Title: Oryza sativa OsJ_09196, 1,3-beta-glucan synthase

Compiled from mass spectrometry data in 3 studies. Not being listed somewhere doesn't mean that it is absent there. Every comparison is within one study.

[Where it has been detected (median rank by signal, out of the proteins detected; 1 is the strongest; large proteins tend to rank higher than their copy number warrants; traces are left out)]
  cultured cells; rank 990 of 1900 (1 study)
  seed; rank 2000 of 6000 (1 study)
  leaf; rank 2700 of 7700 (2 studies, 2400 to 3000)